## Gallus gallus HOOK1, Protein Hook homolog 1

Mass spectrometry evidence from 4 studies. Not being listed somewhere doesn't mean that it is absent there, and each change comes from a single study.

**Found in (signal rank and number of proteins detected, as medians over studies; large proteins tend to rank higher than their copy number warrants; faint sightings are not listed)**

DT40 cells  rank 2500 of 5100 (2 studies, 2400 to 2700)
brain  rank 3000 of 6300 (1 study)

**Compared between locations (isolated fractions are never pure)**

Gallus gallus embryo cells; migrasomes (collagen) vs cell body: 2.5-fold lower (n=3)
Gallus gallus embryo cells; migrasomes (trypsin) vs cell body: 2.3-fold lower (n=2)